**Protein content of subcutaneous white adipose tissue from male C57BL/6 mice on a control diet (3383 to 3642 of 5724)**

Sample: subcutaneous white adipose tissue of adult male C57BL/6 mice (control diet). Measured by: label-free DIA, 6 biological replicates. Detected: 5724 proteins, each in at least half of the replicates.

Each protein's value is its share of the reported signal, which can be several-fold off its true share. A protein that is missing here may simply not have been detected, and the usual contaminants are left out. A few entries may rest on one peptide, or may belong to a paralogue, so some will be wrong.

gene_name	abundance (ppm)	detected_in
Ppfia3	19	6/6
Esam	19	6/6
Ntmt1	19	6/6
Abcf2	19	6/6
Mrps24	19	6/6
Wdr37	19	6/6
Neu1	19	6/6
Mapk12	19	6/6
Pbdc1	19	6/6
Hspb6	19	5/6
Mtfr1l	19	6/6
Fto	19	6/6
Pank4	19	6/6
Phyhd1	19	6/6
Paqr9	19	6/6
Tbrg4	19	6/6
Pip4k2a	19	6/6
Pdlim2	19	6/6
Armc10	19	6/6
Atpaf1	19	6/6
Degs1	19	6/6
Ptpn12	19	6/6
Cd180	19	6/6
Rbmxl1	19	6/6
P01674	19	6/6
Ogt	19	6/6
Nadk	19	6/6
Svil	19	6/6
Washc2	19	6/6
Lclat1	19	6/6
Clic5	19	6/6
Mlycd	19	6/6
Ufsp2	19	6/6
Rdh11	19	6/6
Ttl	19	5/6
Ikbkb	19	6/6
Cbl	19	6/6
Ifngr1	19	6/6
Hikeshi	19	6/6
Armc5	19	6/6
Sbp	19	5/6
Gpn1	19	6/6
Bri3bp	19	6/6
Ccny	19	6/6
Stxbp6	19	6/6
Dynlt1	19	6/6
Naa50	19	6/6
Spta1	19	6/6
Ube2j1	19	6/6
Rbp1	19	6/6
Lancl2	19	6/6
Cog5	19	6/6
Brox	19	6/6
Dpp9	19	6/6
Hmgb3	19	6/6
Ppp1r14a	19	6/6
B3glct	19	6/6
Dhcr7	19	6/6
Ppp2r5b	19	6/6
Mblac2	19	6/6
Dok2	19	6/6
Mfn2	19	6/6
Fbln2	19	6/6
Rp2	18	6/6
Nqo1	18	6/6
Gsk3a	18	6/6
Unc93b1	18	6/6
Gpsm3	18	3/6
Ccm2	18	6/6
Phkg1	18	6/6
Ptcd3	18	6/6
Ddx3y	18	6/6
Cyp4v2	18	6/6
Tor3a	18	6/6
Map4k4	18	6/6
Abi3	18	6/6
Hycc1	18	6/6
Adss1	18	6/6
Safb	18	6/6
Opa3	18	4/6
Cyba	18	6/6
Cmtm6	18	6/6
Rbsn	18	6/6
Parl	18	6/6
Fundc2	18	6/6
Cox7a2l	18	6/6
Nckap1l	18	6/6
Mta2	18	6/6
Fmnl1	18	6/6
Tfam	18	6/6
Ppp4r1	18	6/6
Bnip2	18	6/6
Ucp3	18	6/6
Cpsf6	18	6/6
Cdkn1b	18	6/6
Trim25	18	6/6
Stx8	18	6/6
Gprc5b	18	6/6
Slc1a3	18	6/6
Camk2g	18	6/6
Ptgis	18	6/6
Ppm1g	18	6/6
Hykk	18	6/6
Exoc5	18	6/6
Hdhd3	18	6/6
Odr4	18	6/6
Dcun1d1	18	6/6
Scly	18	6/6
Aldh1a3	18	6/6
Phykpl	18	6/6
Spcs1	18	6/6
Ppil1	18	6/6
Ppp1r12a	18	6/6
Zw10	18	6/6
Yif1a	18	6/6
Tmem245	18	6/6
Sulf2	18	6/6
Ptprg	18	6/6
Dnm3	18	6/6
Nudcd3	18	6/6
Arfgap1	18	6/6
Nde1	18	6/6
Des	18	6/6
Gys2	18	6/6
Qprt	18	5/6
Tmtc3	18	6/6
Sf3b1	18	6/6
Scyl1	18	6/6
Adcy5	18	6/6
Mtif2	18	6/6
Ranbp3	18	6/6
Htra1	18	6/6
Iscu	18	6/6
Slc9a9	18	6/6
Gatm	18	6/6
Prkar2a	18	6/6
Proz	18	6/6
Rbpms2	18	6/6
Ppif	18	6/6
Dnajb2	18	6/6
Q9CYI0	18	6/6
Map2k3	18	6/6
Tinagl1	18	6/6
Nup155	18	6/6
Arhgef2	18	6/6
Mia2	18	6/6
Trim65	18	6/6
Itm2b	18	6/6
Mospd2	18	6/6
Xpot	18	6/6
Coro2b	18	6/6
Tcof1	18	6/6
Zfand2b	18	6/6
Tmx4	18	5/6
Cacna2d1	18	6/6
Fcgr3	17	5/6
Tmem120b	17	6/6
Slc39a7	17	6/6
Msi2	17	6/6
Mid1ip1	17	6/6
Gab1	17	6/6
Usp15	17	6/6
Myo6	17	6/6
Hccs	17	6/6
Eif1ax	17	6/6
Marcksl1	17	6/6
Wdsub1	17	6/6
Eln	17	6/6
Bloc1s5	17	6/6
Optn	17	6/6
Tubb1	17	6/6
Extl2	17	5/6
Map7d1	17	6/6
Puf60	17	6/6
Rufy3	17	6/6
Mrpl53	17	6/6
Septin5	17	6/6
Mrps30	17	6/6
Epb42	17	6/6
Hdhd5	17	6/6
Pex13	17	6/6
Atg4b	17	6/6
Cul2	17	6/6
Smpdl3a	17	6/6
Fgl2	17	5/6
Vps35l	17	6/6
Eppk1	17	6/6
Rprd1b	17	6/6
Snrnp40	17	6/6
Nrp1	17	6/6
Ttc7b	17	6/6
Tbcel	17	6/6
Ifit3	17	6/6
Dnajb6	17	6/6
Pdlim3	17	6/6
Cog4	17	6/6
Plin2	17	6/6
Cdc5l	17	6/6
Ube2o	17	6/6
Gfm2	17	6/6
Sdsl	17	6/6
Qpctl	17	4/6
Araf	17	6/6
Inpp5k	17	6/6
Uvrag	17	6/6
Snw1	17	6/6
Sumf1	17	6/6
Arih1	17	6/6
Spns1	17	5/6
Selenom	17	5/6
Pspc1	17	6/6
Gde1	17	6/6
Dus3l	17	6/6
Usp47	17	6/6
P03976	17	5/6
Fes	17	6/6
Cbx1	17	6/6
Ift25	17	6/6
Sh3pxd2b	17	6/6
Smcr8	17	6/6
Fnbp1	17	6/6
Nhlrc2	17	6/6
Ppt2	17	6/6
Map3k3	17	5/6
Eef1e1	17	6/6
Ube2v1	17	6/6
F3	17	5/6
Slk	17	6/6
Nup93	17	6/6
Rad21	17	6/6
Tmem126a	17	6/6
Tfrc	17	6/6
Rnf11	17	6/6
Them6	17	6/6
Dhodh	17	6/6
Mmgt1	17	6/6
Tcaf2	17	6/6
Ndufaf3	17	6/6
Hscb	17	5/6
Lrch1	17	6/6
Stx16	17	6/6
Lrrc25	17	6/6
Prkcb	17	6/6
Adam9	17	6/6
Chmp1a	17	6/6
Il6st	17	6/6
Stam	17	6/6
Usp24	17	6/6
Hmgn5	17	6/6
Msto1	17	6/6
Pxmp2	17	6/6
Nasp	17	6/6
Atg16l1	17	6/6
Frg1	17	5/6
Pacs1	16	6/6
Cpsf3	16	6/6
Nelfcd	16	6/6
Sil1	16	6/6
Rmc1	16	6/6
Tnfaip8	16	6/6